# Dusp11 – RNA/RNP complex-1-interacting phosphatase in Rattus norvegicus

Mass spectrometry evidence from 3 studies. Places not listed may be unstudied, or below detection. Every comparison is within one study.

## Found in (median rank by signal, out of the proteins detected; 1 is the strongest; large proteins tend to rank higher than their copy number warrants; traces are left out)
  NR8383 cells [#1100 of 6000 (1 study)]
  INS-1E cells [#5900 of 10000 (1 study)]

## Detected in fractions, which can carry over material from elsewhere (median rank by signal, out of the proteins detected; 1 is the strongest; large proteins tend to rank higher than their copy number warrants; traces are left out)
  INS-1E cells, nucleus [#1800 of 9300 (1 study)]

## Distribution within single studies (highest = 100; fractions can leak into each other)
  fractions of INS-1E cells: nucleus 100, membranes 13, whole 10

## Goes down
  1 day of differentiation vs undifferentiated myoblasts [membrane-enriched fraction of rat L6 myoblast cell line differentiated into myotubes]: 1.5-fold (n=3)
  3 days of differentiation vs undifferentiated myoblasts [membrane-enriched fraction of rat L6 myoblast cell line differentiated into myotubes]: 1.7-fold (n=3)
  7-day myotubes vs undifferentiated myoblasts [membrane-enriched fraction of rat L6 myoblast cell line differentiated into myotubes]: 2.2-fold (n=3)

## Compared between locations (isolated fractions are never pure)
  nucleus vs total lysate [Rattus norvegicus INS-1E cells]: 9.8-fold higher (n=3)